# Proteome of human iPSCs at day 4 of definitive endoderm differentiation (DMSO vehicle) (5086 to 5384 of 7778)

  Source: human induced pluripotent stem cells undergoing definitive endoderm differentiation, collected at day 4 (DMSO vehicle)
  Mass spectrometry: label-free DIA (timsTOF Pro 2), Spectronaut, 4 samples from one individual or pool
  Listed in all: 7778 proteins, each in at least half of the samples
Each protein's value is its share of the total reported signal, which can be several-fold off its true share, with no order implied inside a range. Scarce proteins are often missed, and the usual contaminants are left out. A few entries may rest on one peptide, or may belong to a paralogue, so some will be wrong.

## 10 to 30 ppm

| gene name | protein |
| --- | --- |
| ACAP1 | Arf-GAP with coiled-coil, ANK repeat and PH domain-containing protein 1 |
| ACSF2 | Medium-chain acyl-CoA ligase ACSF2, mitochondrial |
| ALG3 | Dol-P-Man:Man(5)GlcNAc(2)-PP-Dol alpha-1,3-mannosyltransferase |
| ALKBH1 | Nucleic acid dioxygenase ALKBH1 |
| ANGEL2 | Protein angel homolog 2 |
| ANKRD50 | Ankyrin repeat domain-containing protein 50 |
| ANKZF1 | tRNA endonuclease ANKZF1 |
| AP1M2 | AP-1 complex subunit mu-2 |
| AP3S2 | AP-3 complex subunit sigma-2 |
| APAF1 | Apoptotic protease-activating factor 1 |
| APOBEC3D | DNA dC->dU-editing enzyme APOBEC-3D |
| ARAP3 | Arf-GAP with Rho-GAP domain, ANK repeat and PH domain-containing protein 3 |
| ARHGAP26 | Rho GTPase-activating protein 26 |
| ARHGEF17 | Rho guanine nucleotide exchange factor 17 |
| ARSK | Arylsulfatase K |
| ATAD2 | ATPase family AAA domain-containing protein 2 |
| ATAD2B | ATPase family AAA domain-containing protein 2B |
| ATG9A | Autophagy-related protein 9A |
| ATR | Serine/threonine-protein kinase ATR |
| AUTS2 | Autism susceptibility gene 2 protein |
| BAK1 | Bcl-2 homologous antagonist/killer |
| BCAS3 | BCAS3 microtubule associated cell migration factor |
| BCS1L | Mitochondrial chaperone BCS1 |
| BMPER | BMP-binding endothelial regulator protein |
| BOD1 | Biorientation of chromosomes in cell division protein 1 |
| BRD7 | Bromodomain-containing protein 7 |
| BRPF1 | Peregrin |
| C1orf52 | UPF0690 protein C1orf52 |
| C2orf76 | UPF0538 protein C2orf76 |
| C3orf38 | Uncharacterized protein C3orf38 |
| CA5B | Carbonic anhydrase 5B, mitochondrial |
| CADM1 | Cell adhesion molecule 1 |
| CAPN15 | Calpain-15 |
| CASP7 | Caspase-7 |
| CAVIN1 | Caveolae-associated protein 1 |
| CCDC110 | Coiled-coil domain-containing protein 110 |
| CCDC97 | Coiled-coil domain-containing protein 97 |
| CCNC | Cyclin-C |
| CCNT2 | Cyclin-T2 |
| CENPB | Major centromere autoantigen B |
| CENPF | Centromere protein F |
| CENPM | Centromere protein M |
| CEP76 | Centrosomal protein of 76 kDa |
| CFAP36 | Cilia- and flagella-associated protein 36 |
| CHM | Rab proteins geranylgeranyltransferase component A 1 |
| CHMP3 | Charged multivesicular body protein 3 |
| CHMP6 | Charged multivesicular body protein 6 |
| CHPT1 | Cholinephosphotransferase 1 |
| CHSY1 | Chondroitin sulfate synthase 1 |
| CLK2 | Dual specificity protein kinase CLK2 |
| CNNM2 | Metal transporter CNNM2 |
| CNOT6L | CCR4-NOT transcription complex subunit 6-like |
| COG5 | Conserved oligomeric Golgi complex subunit 5 |
| COL1A1 | Collagen alpha-1(I) chain |
| CPE | Carboxypeptidase E |
| CPXM1 | Probable carboxypeptidase X1 |
| CRBN | Protein cereblon |
| CROCC | Rootletin |
| CYB5A | Cytochrome b5 |
| DCTN6 | Dynactin subunit 6 |
| DDX28 | Probable ATP-dependent RNA helicase DDX28 |
| DHPS | Deoxyhypusine synthase |
| DIP2B | Disco-interacting protein 2 homolog B |
| DNAJB12 | DnaJ homolog subfamily B member 12 |
| DPPA4 | Developmental pluripotency-associated protein 4 |
| DUS1L | tRNA-dihydrouridine(16/17) synthase [NAD(P)(+)]-like |
| E2F4 | Transcription factor E2F4 |
| ECD | Protein ecdysoneless homolog |
| EDEM3 | ER degradation-enhancing alpha-mannosidase-like protein 3 |
| EMC9 | ER membrane protein complex subunit 9 |
| ENC1 | Ectoderm-neural cortex protein 1 |
| EPHX2 | Bifunctional epoxide hydrolase 2 |
| EPM2AIP1 | EPM2A-interacting protein 1 |
| ERVK-5 | Endogenous retrovirus group K member 5 Gag polyprotein |
| ETV6 | Transcription factor ETV6 |
| EXD2 | Exonuclease 3'-5' domain-containing protein 2 |
| EXTL3 | Exostosin-like 3 |
| FABP7 | Fatty acid-binding protein, brain |
| FADD | FAS-associated death domain protein |
| FAM117B | Protein FAM117B |
| FAM169A | Soluble lamin-associated protein of 75 kDa |
| FAM83D | Protein FAM83D |
| FAM83G | Protein FAM83G |
| FANCI | Fanconi anemia group I protein |
| FBXO11 | F-box only protein 11 |
| FBXO38 | F-box only protein 38 |
| FEZ2 | Fasciculation and elongation protein zeta-2 |
| FGD6 | FYVE, RhoGEF and PH domain-containing protein 6 |
| FIGNL1 | Fidgetin-like protein 1 |
| FKBP15 | FK506-binding protein 15 |
| FNDC3A | Fibronectin type-III domain-containing protein 3A |
| FNDC3B | Fibronectin type III domain-containing protein 3B |
| FRA10AC1 | Protein FRA10AC1 |
| FREM2 | FRAS1-related extracellular matrix protein 2 |
| FRYL | Protein furry homolog-like |
| GAB2 | GRB2-associated-binding protein 2 |
| GABARAP | Gamma-aminobutyric acid receptor-associated protein |
| GALNT12 | Polypeptide N-acetylgalactosaminyltransferase 12 |
| GBE1 | 1,4-alpha-glucan-branching enzyme |
| GDAP2 | Ganglioside-induced differentiation-associated protein 2 |
| GIGYF1 | GRB10-interacting GYF protein 1 |
| GORASP1 | Golgi reassembly-stacking protein 1 |
| GPN2 | GPN-loop GTPase 2 |
| GPN3 | GPN-loop GTPase 3 |
| GPRC5C | G-protein coupled receptor family C group 5 member C |
| GULP1 | PTB domain-containing engulfment adapter protein 1 |
| HECTD4 | Probable E3 ubiquitin-protein ligase HECTD4 |
| HIC2 | Hypermethylated in cancer 2 protein |
| HLA-C | HLA class I histocompatibility antigen, C alpha chain |
| HOOK1 | Protein Hook homolog 1 |
| HYAL2 | Hyaluronidase-2 |
| IDH3G | Isocitrate dehydrogenase [NAD] subunit gamma, mitochondrial |
| IFT46 | Intraflagellar transport protein 46 homolog |
| IFT74 | Intraflagellar transport protein 74 homolog |
| IGFBPL1 | Insulin-like growth factor-binding protein-like 1 |
| INS-IGF2/INS | Insulin, isoform 2 |
| INTS8 | Integrator complex subunit 8 |
| IQGAP3 | Ras GTPase-activating-like protein IQGAP3 |
| ISCU | Iron-sulfur cluster assembly enzyme ISCU |
| JADE3 | Protein Jade-3 |
| JARID2 | Protein Jumonji |
| JCAD | Junctional cadherin 5-associated protein |
| KCTD2 | BTB/POZ domain-containing protein KCTD2 |
| KDM5C | Lysine-specific demethylase 5C |
| KDM8 | Bifunctional peptidase and arginyl-hydroxylase JMJD5 |
| KIAA1217 | Sickle tail protein homolog |
| KIF14 | Kinesin-like protein KIF14 |
| KIF21A | Kinesin-like protein KIF21A |
| LACTB | Serine beta-lactamase-like protein LACTB, mitochondrial |
| LARP6 | La-related protein 6 |
| LCMT2 | tRNA wybutosine-synthesizing protein 4 |
| LGALS1 | Galectin-1 |
| LGALS3BP | Galectin-3-binding protein |
| LHPP | Phospholysine phosphohistidine inorganic pyrophosphate phosphatase |
| LONP2 | Lon protease homolog 2, peroxisomal |
| LPCAT4 | Lysophospholipid acyltransferase LPCAT4 |
| LRCH4 | Leucine-rich repeat and calponin homology domain-containing protein 4 |
| MAN1B1 | Endoplasmic reticulum mannosyl-oligosaccharide 1,2-alpha-mannosidase |
| MAP1LC3A | Microtubule-associated protein 1 light chain 3 alpha |
| MAP4K2 | Mitogen-activated protein kinase kinase kinase kinase 2 |
| MARCHF5 | E3 ubiquitin-protein ligase MARCHF5 |
| MARK2 | Serine/threonine-protein kinase MARK2 |
| MCCC1 | Methylcrotonoyl-CoA carboxylase subunit alpha, mitochondrial |
| MCF2L | Guanine nucleotide exchange factor DBS |
| MCL1 | Induced myeloid leukemia cell differentiation protein Mcl-1 |
| MDP1 | Magnesium-dependent phosphatase 1 |
| MED1 | Mediator of RNA polymerase II transcription subunit 1 |
| MED15 | Mediator of RNA polymerase II transcription subunit 15 |
| MEGF8 | Multiple epidermal growth factor-like domains protein 8 |
| MEMO1 | Protein MEMO1 |
| METTL14 | N(6)-adenosine-methyltransferase non-catalytic subunit METTL14 |
| METTL3 | N(6)-adenosine-methyltransferase catalytic subunit METTL3 |
| MGMT | Methylated-DNA--protein-cysteine methyltransferase |
| MIXL1 | Homeobox protein MIXL1 |
| MLLT1 | Protein ENL |
| MLYCD | Malonyl-CoA decarboxylase, mitochondrial |
| MORF4L1 | Mortality factor 4-like protein 1 |
| MPHOSPH8 | M-phase phosphoprotein 8 |
| MRI1 | Methylthioribose-1-phosphate isomerase |
| MRPS14 | Small ribosomal subunit protein uS14m |
| MRPS25 | Small ribosomal subunit protein mS25 |
| MTERF4 | Transcription termination factor 4, mitochondrial |
| MTF2 | Metal-response element-binding transcription factor 2 |
| MTM1 | Myotubularin |
| MTMR1 | Phosphatidylinositol-3-phosphate phosphatase MTMR1 |
| MTPAP | Poly(A) RNA polymerase, mitochondrial |
| NAA20 | N-alpha-acetyltransferase 20 |
| NCEH1 | Neutral cholesterol ester hydrolase 1 |
| NCOA2 | Nuclear receptor coactivator 2 |
| NDFIP1 | NEDD4 family-interacting protein 1 |
| NHERF2 | Na(+)/H(+) exchange regulatory cofactor NHE-RF2 |
| NKIRAS2 | NF-kappa-B inhibitor-interacting Ras-like protein 2 |
| NPPB | Natriuretic peptides B |
| NR0B1 | Nuclear receptor subfamily 0 group B member 1 |
| NR6A1 | Nuclear receptor subfamily 6 group A member 1 |
| NSD3 | Histone-lysine N-methyltransferase NSD3 |
| NSUN5P2 | Putative methyltransferase NSUN5C |
| NT5C3B | 7-methylguanosine phosphate-specific 5'-nucleotidase |
| OBSL1 | Obscurin-like protein 1 |
| OSBPL2 | Oxysterol-binding protein-related protein 2 |
| PCF11 | Pre-mRNA cleavage complex 2 protein Pcf11 |
| PCGF2 | Polycomb group RING finger protein 2 |
| PGGHG | Protein-glucosylgalactosylhydroxylysine glucosidase |
| PHC2 | Polyhomeotic-like protein 2 |
| PHF10 | PHD finger protein 10 |
| PHKB | Phosphorylase b kinase regulatory subunit beta |
| PHRF1 | PHD and RING finger domain-containing protein 1 |
| PI4KB | Phosphatidylinositol 4-kinase beta |
| PIK3R2 | Phosphatidylinositol 3-kinase regulatory subunit beta |
| PLCG2 | 1-phosphatidylinositol 4,5-bisphosphate phosphodiesterase gamma-2 |
| PLEKHM2 | Pleckstrin homology domain-containing family M member 2 |
| PLPP3 | Phospholipid phosphatase 3 |
| PLXNA1 | Plexin-A1 |
| PLXNB2 | Plexin-B2 |
| POC5 | Centrosomal protein POC5 |
| POGK | Pogo transposable element with KRAB domain |
| POLR1H | DNA-directed RNA polymerase I subunit RPA12 |
| POLR2J | DNA-directed RNA polymerase II subunit RPB11-a |
| POLR3D | DNA-directed RNA polymerase III subunit RPC4 |
| PPP2R3A | Serine/threonine-protein phosphatase 2A regulatory subunit B'' subunit alpha |
| PRKRIP1 | PRKR-interacting protein 1 |
| PRORP | Mitochondrial ribonuclease P catalytic subunit |
| PTGFRN | Prostaglandin F2 receptor negative regulator |
| PTPRA | Receptor-type tyrosine-protein phosphatase alpha |
| PTPRZ1 | Receptor-type tyrosine-protein phosphatase zeta |
| RAB12 | Ras-related protein Rab-12 |
| RAB28 | Ras-related protein Rab-28 |
| RAB39A | Ras-related protein Rab-39A |
| RAB39B | Ras-related protein Rab-39B |
| RABEP1 | Rab GTPase-binding effector protein 1 |
| RABGEF1 | Rab5 GDP/GTP exchange factor |
| RABL2A/RABL2B | Rab-like protein 2A |
| RAI1 | Retinoic acid-induced protein 1 |
| RAPGEF2 | Rap guanine nucleotide exchange factor 2 |
| RB1 | Retinoblastoma-associated protein |
| RBM23 | Probable RNA-binding protein 23 |
| RBMS2 | RNA-binding motif, single-stranded-interacting protein 2 |
| RFC1 | Replication factor C subunit 1 |
| RHOT1 | Mitochondrial Rho GTPase 1 |
| RIMOC1 | RAB7A-interacting MON1-CCZ1 complex subunit 1 |
| RNF10 | E3 ubiquitin-protein ligase RNF10 |
| RNF25 | E3 ubiquitin-protein ligase RNF25 |
| ROGDI | Protein rogdi homolog |
| RPA3 | Replication protein A 14 kDa subunit |
| RPS6KA6 | Ribosomal protein S6 kinase alpha-6 |
| RPUSD2 | Pseudouridylate synthase RPUSD2 |
| RRP36 | Ribosomal RNA processing protein 36 homolog |
| RWDD4 | RWD domain-containing protein 4 |
| SAMD4B | Protein Smaug homolog 2 |
| SAP130 | Histone deacetylase complex subunit SAP130 |
| SASS6 | Spindle assembly abnormal protein 6 homolog |
| SCAF1 | Splicing factor, arginine/serine-rich 19 |
| SDC1 | Syndecan-1 |
| SDHD | Succinate dehydrogenase [ubiquinone] cytochrome b small subunit, mitochondrial |
| SEC11C | Signal peptidase complex catalytic subunit SEC11C |
| SELENOO | Protein adenylyltransferase SelO, mitochondrial |
| SH3D19 | SH3 domain-containing protein 19 |
| SIN3B | Paired amphipathic helix protein Sin3b |
| SIRT3 | NAD-dependent protein deacetylase sirtuin-3, mitochondrial |
| SIX4 | Homeobox protein SIX4 |
| SKA3 | Spindle and kinetochore-associated protein 3 |
| SLC27A2 | Long-chain fatty acid transport protein 2 |
| SMAP | Small acidic protein |
| SMC5 | Structural maintenance of chromosomes protein 5 |
| SOAT1 | Sterol O-acyltransferase 1 |
| SOX2 | Transcription factor SOX-2 |
| SPEG | Striated muscle preferentially expressed protein kinase |
| SPG11 | Spatacsin |
| STARD4 | StAR-related lipid transfer protein 4 |
| STK25 | Serine/threonine-protein kinase 25 |
| STON1 | Stonin-1 |
| STX5 | Syntaxin-5 |
| STXBP1 | Syntaxin-binding protein 1 |
| STYX | Serine/threonine/tyrosine-interacting protein |
| SUN2 | SUN domain-containing protein 2 |
| SZRD1 | SUZ RNA-binding domain-containing |
| TAF12 | Transcription initiation factor TFIID subunit 12 |
| TAF9B | Transcription initiation factor TFIID subunit 9B |
| TBC1D4 | TBC1 domain family member 4 |
| TCF12 | Transcription factor 12 |
| TDG | G/T mismatch-specific thymine DNA glycosylase |
| TGFBR1 | TGF-beta receptor type-1 |
| THBS1 | Thrombospondin-1 |
| TIMM22 | Mitochondrial import inner membrane translocase subunit Tim22 |
| TIMMDC1 | Complex I assembly factor TIMMDC1, mitochondrial |
| TLCD1 | TLC domain-containing protein 1 |
| TMEM97 | Sigma intracellular receptor 2 |
| TRIM59 | Tripartite motif-containing protein 59 |
| TRIO | Triple functional domain protein |
| TRNAU1AP | tRNA selenocysteine 1-associated protein 1 |
| TSC22D4 | TSC22 domain family protein 4 |
| TSPAN14 | Tetraspanin-14 |
| TTF2 | Transcription termination factor 2 |
| TTI1 | TELO2-interacting protein 1 homolog |
| UBAC1 | Ubiquitin-associated domain-containing protein 1 |
| UHRF2 | E3 ubiquitin-protein ligase UHRF2 |
| USF2 | Upstream stimulatory factor 2 |
| VEZT | Vezatin |
| VPS13C | Intermembrane lipid transfer protein VPS13C |
| VPS28 | Vacuolar protein sorting-associated protein 28 homolog |
| WBP2 | WW domain-binding protein 2 |
| WBP4 | WW domain-binding protein 4 |
| WDR26 | WD repeat-containing protein 26 |
| WDR45 | WD repeat domain phosphoinositide-interacting protein 4 |
| WWP2 | NEDD4-like E3 ubiquitin-protein ligase WWP2 |
| XRN1 | 5'-3' exoribonuclease 1 |
| YRDC | Threonylcarbamoyl-AMP synthase |
| ZBED4 | Zinc finger BED domain-containing protein 4 |
| ZC3H7A | Zinc finger CCCH domain-containing protein 7A |
| ZCCHC4 | rRNA N(6)-adenosine-methyltransferase ZCCHC4 |
| ZDHHC20 | Palmitoyltransferase ZDHHC20 |
| ZFAND3 | AN1-type zinc finger protein 3 |
| ZFAND5 | AN1-type zinc finger protein 5 |
| ZMIZ2 | Zinc finger MIZ domain-containing protein 2 |
| ZNF217 | Zinc finger protein 217 |
| ZNF22 | Zinc finger protein 22 |
| ZNF592 | Zinc finger protein 592 |
| ZNF629 | Zinc finger protein 629 |
| ZRSR2P1/ZRSR2 | U2 small nuclear ribonucleoprotein auxiliary factor 35 kDa subunit-related protein 1 |